Pseudomonas putida PP_2081 (Putative phosphoenolpyruvate synthase regulatory protein)

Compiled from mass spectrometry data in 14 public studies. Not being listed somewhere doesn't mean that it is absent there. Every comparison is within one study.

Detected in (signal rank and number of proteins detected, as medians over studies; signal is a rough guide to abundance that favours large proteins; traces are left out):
cultured cells	rank 930 of 2000 (14 studies, middle half 850 to 1000)

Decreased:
CRISPRi PP_0368+PP_0751+PP_4189 vs control strain, in Pseudomonas putida KT2440 CRISPRi strains engineered for isoprenol production: 1.6x (n=3)
CRISPRi PP_0812+PP_0813+PP_0814 vs control strain, in Pseudomonas putida KT2440 CRISPRi strains engineered for isoprenol production: 1.6x (n=3)